# Homo sapiens ZNF658 – Zinc finger protein 658

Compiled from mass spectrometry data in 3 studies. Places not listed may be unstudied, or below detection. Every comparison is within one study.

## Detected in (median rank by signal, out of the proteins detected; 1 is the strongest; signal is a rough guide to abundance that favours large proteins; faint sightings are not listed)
* prostate [#1200 of 2500 (1 study)]
* T-ALL cells [#4900 of 7500 (1 study)]

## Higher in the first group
* H9 human embryonic stem cells differentiating into induced neurons by NGN2 induction; day 2 vs day 0 of neuronal differentiation: 1.9× (n=2)
* H9 human embryonic stem cells differentiating into induced neurons by NGN2 induction; day 4 vs day 0 of neuronal differentiation: 2.6× (n=2)
* H9 human embryonic stem cells differentiating into induced neurons by NGN2 induction; day 6 vs day 0 of neuronal differentiation: 2.6× (n=2)
* H9 human embryonic stem cells differentiating into induced neurons by NGN2 induction; day 8 vs day 0 of neuronal differentiation: 2.2× (n=2); this study has 2 more such comparisons